Toxoplasma gondii TGGT1_320200 SAG-related sequence SRS16A

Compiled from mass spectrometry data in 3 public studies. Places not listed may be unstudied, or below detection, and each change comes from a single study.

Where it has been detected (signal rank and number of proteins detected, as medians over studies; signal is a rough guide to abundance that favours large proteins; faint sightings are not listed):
- tachyzoites: #2800 of 4800 (2 studies, 2400 to 3200)

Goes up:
- iron depletion (deferoxamine) vs control, in Toxoplasma gondii GT1 tachyzoites purified from infected human foreskin fibroblast cultures: 2-fold (n=3)
- RNA-binding-deficient TgPRO mutant vs wild-type TgPRO, both at ambient 21% oxygen, in Toxoplasma gondii tachyzoites (RH dKU80 background) complemented with TgPRO, grown in human fibroblasts and isolated: 1.6-fold (n=3)
- 1% oxygen vs 21% oxygen, in parasites with wild-type TgPRO, in Toxoplasma gondii tachyzoites (RH dKU80 background) complemented with TgPRO, grown in human fibroblasts and isolated: 2.5-fold (n=3)
- 1% oxygen vs 21% oxygen, in parasites with RNA-binding-deficient TgPRO mutant, in Toxoplasma gondii tachyzoites (RH dKU80 background) complemented with TgPRO, grown in human fibroblasts and isolated: 1.6-fold (n=3)